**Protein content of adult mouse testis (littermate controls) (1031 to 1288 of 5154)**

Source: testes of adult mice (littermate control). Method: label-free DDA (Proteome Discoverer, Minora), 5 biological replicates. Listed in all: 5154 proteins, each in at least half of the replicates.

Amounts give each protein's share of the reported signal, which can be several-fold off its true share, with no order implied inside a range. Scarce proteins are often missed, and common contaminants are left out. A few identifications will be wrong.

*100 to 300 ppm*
Gene	Protein id	Protein name
Aamdc	Q8R0P4	Mth938 domain-containing protein
Acat2	Q8CAY6	Acetyl-CoA acetyltransferase, cytosolic
Acot10	Q32MW3	Acyl-coenzyme A thioesterase 10, mitochondrial
Acsf2	Q8VCW8	Medium-chain acyl-CoA ligase ACSF2, mitochondrial
Acsl3	Q9CZW4	Fatty acid CoA ligase Acsl3
Acsl6	Q91WC3	Long-chain-fatty-acid--CoA ligase 6
Adam32	Q8K410	Disintegrin and metalloproteinase domain-containing protein 32
Adrm1	Q9JKV1	Proteasomal ubiquitin receptor ADRM1
Afg3l2	Q8JZQ2	Mitochondrial inner membrane m-AAA protease component AFG3L2
Agfg1	Q8K2K6	Arf-GAP domain and FG repeat-containing protein 1
Agpat3	Q9D517	1-acyl-sn-glycerol-3-phosphate acyltransferase gamma
Aldh1b1	Q9CZS1	Aldehyde dehydrogenase X, mitochondrial
Anp32b	Q9EST5	Acidic leucine-rich nuclear phosphoprotein 32 family member B
Ap2a2	P17427	AP-2 complex subunit alpha-2
Ap3b1	Q9Z1T1	AP-3 complex subunit beta-1
Apip	Q9WVQ5	Methylthioribulose-1-phosphate dehydratase
Arl8a	Q8VEH3	ADP-ribosylation factor-like protein 8A
Arl8b	Q9CQW2	ADP-ribosylation factor-like protein 8B
Atp5f1e	P56382	ATP synthase F(1) complex subunit epsilon, mitochondrial
Atp5mg	Q9CPQ8	ATP synthase F(0) complex subunit g, mitochondrial
Bag5	Q8CI32	BAG family molecular chaperone regulator 5
Blmh	Q8R016	Bleomycin hydrolase
Blvrb	Q923D2	Flavin reductase (NADPH)
Btf3l4	Q9CQH7	Transcription factor BTF3 homolog 4
Cab39	Q06138	Calcium-binding protein 39
Calm2	P0DP27	Calmodulin-2
Calu	O35887	Calumenin
Capza2	P47754	F-actin-capping protein subunit alpha-2
Cars1	Q9ER72	Cysteine--tRNA ligase, cytoplasmic
Cbx3	P23198	Chromobox protein homolog 3
Cdc34	Q8CFI2	Ubiquitin-conjugating enzyme E2 R1
Cdc42bpb	Q7TT50	Serine/threonine-protein kinase MRCK beta
Cdk5	P49615	Cyclin-dependent kinase 5
Ces1	Q8VCC2	Liver carboxylesterase 1
Cfap57	Q9D180	Cilia- and flagella-associated protein 57
Chchd3	Q9CRB9	MICOS complex subunit Mic19
Chd4	Q6PDQ2	Chromodomain-helicase-DNA-binding protein 4
Chmp1a	Q921W0	Charged multivesicular body protein 1a
Chmp2b	Q8BJF9	Charged multivesicular body protein 2b
Chordc1	Q9D1P4	Cysteine and histidine-rich domain-containing protein 1
Clic4	Q9QYB1	Chloride intracellular channel protein 4
Cmbl	Q8R1G2	Carboxymethylenebutenolidase homolog
Cmpk1	Q9DBP5	UMP-CMP kinase
Cnbp	P53996	CCHC-type zinc finger nucleic acid binding protein
Cops6	O88545	COP9 signalosome complex subunit 6
Coro1c	Q9WUM4	Coronin-1C
Cpt1a	P97742	Carnitine O-palmitoyltransferase 1, liver isoform
Crabp1	P62965	Cellular retinoic acid-binding protein 1
Crisp2	P16563	Cysteine-rich secretory protein 2
Cryz	P47199	Quinone oxidoreductase
Csnk2a2	O54833	Casein kinase II subunit alpha'
Csrp1	P97315	Cysteine and glycine-rich protein 1
Cstf2t	Q8C7E9	Cleavage stimulation factor subunit 2 tau variant
Cstf3	Q99LI7	Cleavage stimulation factor subunit 3
Ctsb	P10605	Cathepsin B
Cul2	Q9D4H8	Cullin-2
Cul4b	A2A432	Cullin-4B
Czib	Q8BHG2	CXXC motif containing zinc binding protein
Dbnl	Q62418	Drebrin-like protein
Ddah2	Q99LD8	Putative hydrolase DDAH2
Ddx25	Q9QY15	ATP-dependent RNA helicase DDX25
Des	P31001	Desmin
Diablo	Q9JIQ3	Diablo IAP-binding mitochondrial protein
Dnah1	E9Q8T7	Dynein axonemal heavy chain 1
Dnali1	Q8BVN8	Axonemal dynein light intermediate polypeptide 1
Dnm1l	Q8K1M6	Dynamin-1-like protein
Dpysl4	O35098	Dihydropyrimidinase-related protein 4
Dstn	Q9R0P5	Destrin
Dynlt1	P51807	Dynein light chain Tctex-type 1
Eci1	P42125	Enoyl-CoA delta isomerase 1, mitochondrial
Eea1	Q8BL66	Early endosome antigen 1
Eif3f	Q9DCH4	Eukaryotic translation initiation factor 3 subunit F
Eif3g	Q9Z1D1	Eukaryotic translation initiation factor 3 subunit G
Eif5b	Q05D44	Eukaryotic translation initiation factor 5B
Eif6	O55135	Eukaryotic translation initiation factor 6
Elp1	Q7TT37	Elongator complex protein 1
Epb41l3	Q9WV92	Band 4.1-like protein 3
Ero1b	Q8R2E9	ERO1-like protein beta
Fabp5	Q05816	Fatty acid-binding protein 5
Fahd2a	Q3TC72	Oxaloacetate tautomerase Fahd2a, mitochondrial
Fdx1	P46656	Adrenodoxin, mitochondrial
Fgb	Q8K0E8	Fibrinogen beta chain
Fgg	Q8VCM7	Fibrinogen gamma chain
Fkbp3	Q62446	Peptidyl-prolyl cis-trans isomerase FKBP3
Galk1	Q9R0N0	Galactokinase
Gamt	O35969	Guanidinoacetate N-methyltransferase
Gfpt1	P47856	Glutamine--fructose-6-phosphate aminotransferase [isomerizing] 1
Glg1	Q61543	Golgi apparatus protein 1
Glipr1l1	Q9DAG6	GLIPR1-like protein 1
Glo1	Q9CPU0	Lactoylglutathione lyase
Gnat1	P20612	Guanine nucleotide-binding protein G(t) subunit alpha-1
Gnb2	P62880	Guanine nucleotide-binding protein G(I)/G(S)/G(T) subunit beta-2
Golga3	P55937	Golgin subfamily A member 3
Golga4	Q91VW5	Golgin subfamily A member 4
Got1	P05201	Aspartate aminotransferase, cytoplasmic
Grhpr	Q91Z53	Glyoxylate reductase/hydroxypyruvate reductase
H1-9	Q9QYL0	Histone H1.9
H2ab1	Q9CQ70	Histone H2A-Bbd type 1
Heatr5b	Q8C547	HEAT repeat-containing protein 5B
Hmga1	P17095	High mobility group protein HMG-I/HMG-Y
Hook1	Q8BIL5	Protein Hook homolog 1
Hsd17b10	O08756	3-hydroxyacyl-CoA dehydrogenase type-2
Hsd17b12	O70503	Very-long-chain 3-oxoacyl-CoA reductase
Hsd17b3	P70385	17-beta-hydroxysteroid dehydrogenase type 3
Hsd3b6	O35469	3 beta-hydroxysteroid dehydrogenase/Delta 5-->4-isomerase type 6
Ide	Q9JHR7	Insulin-degrading enzyme
Idh2	P54071	Isocitrate dehydrogenase [NADP], mitochondrial
Ighg	P01863	Ig gamma-2A chain C region, A allele
Igkc	P01837	Immunoglobulin kappa constant
Impdh2	P24547	Inosine-5'-monophosphate dehydrogenase 2
Itpr1	P11881	Inositol 1,4,5-trisphosphate-gated calcium channel ITPR1
Kif3a	P28741	Kinesin-like protein KIF3A
Klc2	O88448	Kinesin light chain 2
L2hgdh	Q91YP0	L-2-hydroxyglutarate dehydrogenase, mitochondrial
Lamp2	P17047	Lysosome-associated membrane glycoprotein 2
Lman2	Q9DBH5	Vesicular integral-membrane protein VIP36
Lpp	Q8BFW7	Lipoma-preferred partner homolog
Lrrc59	Q922Q8	Leucine-rich repeat-containing protein 59
Map7	O88735	Ensconsin
Mapk3	Q63844	Mitogen-activated protein kinase 3
Mcts2	Q9CQ21	Malignant T-cell-amplified sequence 2
Me2	Q99KE1	NAD-dependent malic enzyme, mitochondrial
Memo1	Q91VH6	Protein MEMO1
Mgst1	Q91VS7	Microsomal glutathione S-transferase 1
Mpc2	Q9D023	Mitochondrial pyruvate carrier 2
Msto1	Q2YDW2	Protein misato homolog 1
Myl9	Q9CQ19	Myosin regulatory light polypeptide 9
Myo5b	P21271	Unconventional myosin-Vb
Nampt	Q99KQ4	Nicotinamide phosphoribosyltransferase
Naxe	Q8K4Z3	NAD(P)H-hydrate epimerase
Ndufa9	Q9DC69	NADH dehydrogenase [ubiquinone] 1 alpha subcomplex subunit 9, mitochondrial
Ndufaf2	Q59J78	NADH dehydrogenase [ubiquinone] 1 alpha subcomplex assembly factor 2
Ndufb4	Q9CQC7	NADH dehydrogenase [ubiquinone] 1 beta subcomplex subunit 4
Ndufs2	Q91WD5	NADH dehydrogenase [ubiquinone] iron-sulfur protein 2, mitochondrial
Nipsnap2	O55126	Protein NipSnap homolog 2
Nln	Q91YP2	Neurolysin, mitochondrial
Nomo1	Q6GQT9	BOS complex subunit NOMO1
Nono	Q99K48	Non-POU domain-containing octamer-binding protein
Nop56	Q9D6Z1	Nucleolar protein 56
Nup214	Q80U93	Nuclear pore complex protein Nup214
Nup54	Q8BTS4	Nuclear pore complex protein Nup54
Oat	P29758	Ornithine aminotransferase, mitochondrial
Otub2	Q9CQX0	Ubiquitin thioesterase OTUB2
Paics	Q9DCL9	Bifunctional phosphoribosylaminoimidazole carboxylase/phosphoribosylaminoimidazole succinocarboxamide synthetase
Pdcd5	P56812	Programmed cell death protein 5
Pdha1	P35486	Pyruvate dehydrogenase E1 component subunit alpha, somatic form, mitochondrial
Pdia5	Q921X9	Protein disulfide-isomerase A5
Pgm3	Q9CYR6	Phosphoacetylglucosamine mutase
Pla2g6	P97819	85/88 kDa calcium-independent phospholipase A2
Pmpca	Q9DC61	Mitochondrial-processing peptidase subunit alpha
Pold1	P52431	DNA polymerase delta catalytic subunit
Por	P37040	NADPH--cytochrome P450 reductase
Ppil1	Q9D0W5	Peptidyl-prolyl cis-trans isomerase-like 1
Ppp1cc	P63087	Serine/threonine-protein phosphatase PP1-gamma catalytic subunit
Ppp1r2	Q9DCL8	Protein phosphatase inhibitor 2
Ppp2cb	P62715	Serine/threonine-protein phosphatase 2A catalytic subunit beta isoform
Ppp6r3	Q922D4	Serine/threonine-protein phosphatase 6 regulatory subunit 3
Prkar1b	P12849	cAMP-dependent protein kinase type I-beta regulatory subunit
Prkar2a	P12367	cAMP-dependent protein kinase type II-alpha regulatory subunit
Prpf6	Q91YR7	Pre-mRNA-processing factor 6
Psmd5	Q8BJY1	26S proteasome non-ATPase regulatory subunit 5
Psmd7	P26516	26S proteasome non-ATPase regulatory subunit 7
Psmd8	Q9CX56	26S proteasome non-ATPase regulatory subunit 8
Psmd9	Q9CR00	26S proteasome non-ATPase regulatory subunit 9
Q91V76	Q91V76	Ester hydrolase C11orf54 homolog
Q9D454	Q9D454	Uncharacterized protein CXorf49 homolog
Rab14	Q91V41	Ras-related protein Rab-14
Rac3	P60764	Ras-related C3 botulinum toxin substrate 3
Rad23b	P54728	UV excision repair protein RAD23 homolog B
Ranbp17	Q99NF8	Ran-binding protein 17
Rangap1	P46061	Ran GTPase-activating protein 1
Rap1a	P62835	Ras-related protein Rap-1A
Rcc2	Q8BK67	Protein RCC2
Rnpep	Q8VCT3	Aminopeptidase B
Rpl21	O09167	Large ribosomal subunit protein eL21
Rpl27a	P14115	Large ribosomal subunit protein uL15
Rps10	P63325	Small ribosomal subunit protein eS10
RtcA	Q9D7H3	RNA 3'-terminal phosphate cyclase
Rtn4	Q99P72	Reticulon-4
Sart3	Q9JLI8	Spliceosome associated factor 3, U4/U6 recycling protein
Sbds	P70122	Ribosome maturation protein SBDS
Scfd1	Q8BRF7	Sec1 family domain-containing protein 1
Sdf2l1	Q9ESP1	Stromal cell-derived factor 2-like protein 1
Sec61a1	P61620	Protein transport protein Sec61 subunit alpha isoform 1
Sephs2	P97364	Selenide, water dikinase 2
Septin14	Q9DA97	Septin-14
Septin9	Q80UG5	Septin-9
Serpinc1	P32261	Antithrombin-III
Sf1	Q64213	Splicing factor 1
Sfxn3	Q91V61	Sideroflexin-3
Slc25a20	Q9Z2Z6	Mitochondrial carnitine/acylcarnitine carrier protein
Smarca1	Q6PGB8	SWI/SNF-related matrix-associated actin-dependent regulator of chromatin subfamily A member 1
Smc1b	Q920F6	Structural maintenance of chromosomes protein 1B
Smc3	Q9CW03	Structural maintenance of chromosomes protein 3
Smchd1	Q6P5D8	Structural maintenance of chromosomes flexible hinge domain-containing protein 1
Snrpd3	P62320	Small nuclear ribonucleoprotein Sm D3
Snx1	Q9WV80	Sorting nexin-1
Snx27	Q3UHD6	Sorting nexin-27
Spesp1	Q9D5A0	Sperm equatorial segment protein 1
Srrm1	Q52KI8	Serine/arginine repetitive matrix protein 1
Srsf5	O35326	Serine/arginine-rich splicing factor 5
Srsf9	Q9D0B0	Serine/arginine-rich splicing factor 9
Stim1	P70302	Stromal interaction molecule 1
Stk39	Q9Z1W9	STE20/SPS1-related proline-alanine-rich protein kinase
Stt3b	Q3TDQ1	Dolichyl-diphosphooligosaccharide--protein glycosyltransferase subunit STT3B
Suclg2	Q9Z2I8	Succinate--CoA ligase [GDP-forming] subunit beta, mitochondrial
Sult1e1	P49891	Sulfotransferase 1E1
Sycp2	Q9CUU3	Synaptonemal complex protein 2
Sycp3	P70281	Synaptonemal complex protein 3
Tars1	Q9D0R2	Threonine--tRNA ligase 1, cytoplasmic
Tdrkh	Q80VL1	Tudor and KH domain-containing protein
Tecr	Q9CY27	Very-long-chain enoyl-CoA reductase
Tfam	P40630	Transcription factor A, mitochondrial
Tgm2	P21981	Protein-glutamine gamma-glutamyltransferase 2
Tjp1	P39447	Tight junction protein 1
Tmpo	Q61033	Lamina-associated polypeptide 2, isoforms alpha/zeta
Tmx4	Q8C0L0	Thioredoxin-related transmembrane protein 4
Tor1aip1	Q921T2	Torsin-1A-interacting protein 1
Tppp2	Q0P5Y3	Tubulin polymerization-promoting protein family member 2
Trnt1	Q8K1J6	CCA tRNA nucleotidyltransferase 1, mitochondrial
Ube2i	P63280	SUMO-conjugating enzyme UBC9
Ube2k	P61087	Ubiquitin-conjugating enzyme E2 K
Uchl4	P58321	Ubiquitin carboxyl-terminal hydrolase isozyme L4
Ugp2	Q91ZJ5	UTP--glucose-1-phosphate uridylyltransferase
Ugt1a7	Q6ZQM8	UDP-glucuronosyltransferase 1A7
Usp4	P35123	Ubiquitin carboxyl-terminal hydrolase 4
Vps29	Q9QZ88	Vacuolar protein sorting-associated protein 29
Wars1	P32921	Tryptophan--tRNA ligase, cytoplasmic
Wdr12	Q9JJA4	Ribosome biogenesis protein WDR12
Xpo5	Q924C1	Exportin-5
Ythdc2	B2RR83	3'-5' RNA helicase YTHDC2
Zng1	Q8VEH6	Zinc-regulated GTPase metalloprotein activator 1

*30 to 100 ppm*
Gene	Protein id	Protein
Ap3d1	O54774	AP-3 complex subunit delta-1
Blvra	Q9CY64	Biliverdin reductase A
Capza1	P47753	F-actin-capping protein subunit alpha-1
Cep55	Q8BT07	Centrosomal protein of 55 kDa
Dnah12	Q3V0Q1	Dynein axonemal heavy chain 12
Eefsec	Q9JHW4	Selenocysteine-specific elongation factor
Fth1	P09528	Ferritin heavy chain
H1-0	P10922	Histone H1.0
H2aj	Q8R1M2	Histone H2A.J
Lnpk	Q7TQ95	Endoplasmic reticulum junction formation protein lunapark
Ndufv2	Q9D6J6	NADH dehydrogenase [ubiquinone] flavoprotein 2, mitochondrial
Npc2	Q9Z0J0	NPC intracellular cholesterol transporter 2
Phyhipl	Q8BGT8	Phytanoyl-CoA hydroxylase-interacting protein-like
Pmm2	Q9Z2M7	Phosphomannomutase 2
Ppp3cc	P48455	Serine/threonine-protein phosphatase 2B catalytic subunit gamma isoform
Prss21	Q9JHJ7	Testisin
Rab1b	Q9D1G1	Ras-related protein Rab-1B
Rae1	Q8C570	mRNA export factor
Rbm25	B2RY56	RNA-binding protein 25
Rbm39	Q8VH51	RNA-binding protein 39
Snrpa1	P57784	U2 small nuclear ribonucleoprotein A'
Snx2	Q9CWK8	Sorting nexin-2
Stk33	Q924X7	Serine/threonine-protein kinase 33
Tcerg1	Q8CGF7	Transcription elongation regulator 1
Tmem35a	Q9D328	Novel acetylcholine receptor chaperone
Tsnax	Q9QZE7	Translin-associated protein X